# MGAT4A Alpha-1,3-mannosyl-glycoprotein 4-beta-N-acetylglucosaminyltransferase A in Homo sapiens

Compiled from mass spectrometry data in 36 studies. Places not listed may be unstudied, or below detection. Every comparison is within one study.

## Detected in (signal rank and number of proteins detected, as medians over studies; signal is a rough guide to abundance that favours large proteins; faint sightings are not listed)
* intestinal organoid monolayers (Homo sapiens with microbial community) — #2500 of 6300 (1 study)
* GAMG cells — #3300 of 7400 (1 study)
* Huh7 cells (Homo sapiens with MERS coronavirus) — #3200 of 6900 (1 study)
* GP2d cells — #3200 of 6200 (1 study)
* Huh7 cells (Homo sapiens with SARS coronavirus) — #3400 of 6500 (1 study)
* RKO cells — #3800 of 7400 (1 study)
* U-87 MG cells — #4000 of 7400 (1 study)
* CD4+ T cells — #4400 of 7700 (2 studies, 4100 to 4700)
* prostate cancer organoids — #4300 of 7100 (1 study)
* patient-derived tumoroids — #4400 of 6600 (1 study)
* HepG2 cells — #5000 of 8200 (7 studies, 4400 to 5500)
* SK-MEL-28 cells — #5800 of 11000 (1 study)
* iPSC-derived macrophages — #5500 of 9100 (1 study)
* Huh7 cells — #5000 of 7400 (5 studies, 1400 to 7100)
* MCF7 cells — #5400 of 8600 (1 study)
* BT-20 cells — #5400 of 8100 (1 study)
* Jurkat cells — #5400 of 7700 (1 study)
* NCI-H660 cells — #6300 of 9500 (1 study)
* LS180 cells — #7100 of 11000 (1 study)
* MDA-MB-468 cells — #7100 of 11000 (1 study)

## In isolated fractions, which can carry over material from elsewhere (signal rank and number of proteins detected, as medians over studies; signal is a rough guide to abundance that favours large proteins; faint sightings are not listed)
* JEG-3 cells, extracellular vesicles — #450 of 1600 (1 study)

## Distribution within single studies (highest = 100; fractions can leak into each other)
* SK-BR-3 cells 100, HCC1187 cells 85, HCC70 cells 82, HCC1954 cells 66, down to BT-549 cells 35
* HCC1419 cells 100, HCC1143 cells 59, MCF7 cells 55, SUM149PT cells 33, down to MDA-MB-157 cells 25
* PF-382 cells 100, COG-LL-317 cells 97, Jurkat cells 83, A3 cells 75, down to 697 cells 16

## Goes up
* differentiated epithelial cells of human colon organoids grown in vitro vs stem cells of human colon organoids grown in vitro; differentiated cells vs stem cells: 1.9x (n=3)
* induced hepatocytes differentiated from human iPSCs in culture vs human induced pluripotent stem cells; induced hepatocytes vs iPSCs, both control: quantified only in iHep control (n=5)
* human SEM B-cell acute lymphoblastic leukemia cells carrying an auxin-inducible degron on CTCF; CTCF degradation by IAA (48 h) vs untreated: 1.5x (n=3)

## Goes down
* human Huh7.5 hepatoma cells transduced with lentivirus; Zika virus infection vs mock, in empty-vector control cells: 4.6x (n=4)
* human Huh7.5 hepatoma cells transduced with lentivirus; dengue virus 2 infection vs mock, in empty-vector control cells: 4x (n=5)
* patient-derived organoids from metastatic prostate cancer (line B110L); olaparib plus abiraterone (24 h) vs untreated: 1.6x (n=2)
* PMA-differentiated human THP-1 macrophages; MVA infection (12 h) vs mock-infected (12 h): 1.5x (n=2)
* PMA-differentiated human THP-1 macrophages; MVA infection with cytosine arabinoside (12 h) vs mock-infected (12 h): 1.8x (n=2)
* trophoblast organoids derived from human trophoblast stem cells; BAP1 overexpression vs control: 1.7x (n=3)

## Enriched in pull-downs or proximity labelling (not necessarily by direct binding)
* co-immunoprecipitations from human HEK293 cells; PLPBP co-immunoprecipitation vs control IgG: quantified only in PLPBP IP (n=4)

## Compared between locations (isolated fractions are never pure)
* Homo sapiens CD4+ T cells; membrane/organelle fraction vs cytosol, resting cells: 2.3x higher (n=3)

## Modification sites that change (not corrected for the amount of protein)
* S474 phosphorylation (Q9UM21): human liver cancer cells; PIM3 overexpression vs control: 2x lower (n=3)